# Protein changes in human HCC44 lung adenocarcinoma cells 6 h after 2 Gy irradiation

HCC44 human lung adenocarcinoma cells, which have a working ATM kinase, were exposed to 2 Gy of ionizing radiation and compared with sham-treated cells harvested at the same time, 6 hours later. In ATM-proficient cells, radiation-induced DNA double-strand breaks activate checkpoints that can halt the cell cycle, most notably before mitosis at the G2/M transition.

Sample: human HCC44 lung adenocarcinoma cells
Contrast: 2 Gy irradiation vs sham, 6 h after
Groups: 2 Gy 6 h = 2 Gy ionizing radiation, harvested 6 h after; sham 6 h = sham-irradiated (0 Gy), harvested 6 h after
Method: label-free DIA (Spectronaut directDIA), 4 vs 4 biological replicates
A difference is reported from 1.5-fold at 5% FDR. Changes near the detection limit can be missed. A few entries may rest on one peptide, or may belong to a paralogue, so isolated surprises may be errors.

Of 8308 proteins compared, 2 were higher and none lower in “2 Gy 6 h” than in “sham 6 h”.

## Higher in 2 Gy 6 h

| gene | name | fold change | replicates agreeing |
| --- | --- | --- | --- |
| AURKA | Aurora kinase A | 2.2× | 4/4 |
| CCNB1 | G2/mitotic-specific cyclin-B1 | 2× | 4/4 |

Both proteins that rise, Aurora kinase A and cyclin B1, build up in G2 and peak before mitosis. Their increase more likely reflects cells piling up at a radiation-induced G2 checkpoint than induction of these genes in every cell.